1600014C10Rik Protein C19orf12 homolog in Mus musculus

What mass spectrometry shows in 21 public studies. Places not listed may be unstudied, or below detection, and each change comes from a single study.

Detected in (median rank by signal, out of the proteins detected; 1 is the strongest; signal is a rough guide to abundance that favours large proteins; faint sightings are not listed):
- gonadal white adipocytes	rank 1900 of 7600 (1 study)
- Hoxb8-derived neutrophils	rank 1700 of 3900 (1 study)
- synovial fluid cells	rank 1600 of 3100 (1 study)
- heart	rank 2100 of 5700 (4 studies, 1900 to 4100)
- skeletal muscle	rank 1900 of 4600 (1 study)
- bone marrow neutrophils	rank 2100 of 3400 (1 study)
- kidney	rank 3100 of 6600 (3 studies, 1300 to 3400)
- intestine	rank 3700 of 8000 (1 study)
- CD4+ T cells	rank 3600 of 6500 (2 studies, 3100 to 4100)
- spleen	rank 4400 of 8500 (2 studies, 2900 to 5800)
- mast cells	rank 3800 of 6600 (1 study)
- blood progenitor cells	rank 4400 of 8300 (1 study)
- Ba/F3 cells	rank 3600 of 5300 (2 studies, 3300 to 3900)
- T cells	rank 4000 of 6100 (1 study)
- IMG microglial cells	rank 5500 of 8100 (1 study)

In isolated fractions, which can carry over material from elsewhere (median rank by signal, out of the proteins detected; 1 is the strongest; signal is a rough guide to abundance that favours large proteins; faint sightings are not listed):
- bone marrow neutrophils, neutrophil extracellular traps	rank 1000 of 4600 (1 study)
- bone marrow neutrophils, neutrophil extracellular traps (Mus musculus with SFTS virus)	rank 1100 of 4200 (1 study)

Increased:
- day 4 neutrophils vs day 0 progenitors, control cells [neutrophils differentiated from mouse Hoxb8 cells for 4 days vs mouse Hoxb8 cell-derived progenitors, before differentiation]: 7.8-fold (n=3)
- LPS (100 ng/ml, 24 h) vs untrained [macrophages differentiated in culture from mouse Hoxb8 progenitors with M-CSF]: 2.8-fold (n=4)
- poly(I:C) (10 µg/ml, 24 h) vs untrained [macrophages differentiated in culture from mouse Hoxb8 progenitors with M-CSF]: 4.9-fold (n=4)

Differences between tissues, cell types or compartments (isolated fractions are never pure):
- kidney vs liver, ZT4 [Mus musculus nuclear extract]: 6-fold lower (n=3)
- kidney vs liver, ZT7 [Mus musculus nuclear extract]: 5.4-fold lower (n=3)
- kidney vs liver, ZT10 [Mus musculus nuclear extract]: 8.1-fold lower (n=3)
- lung vs liver, ZT7 [Mus musculus nuclear extract]: 7.1-fold lower (n=3)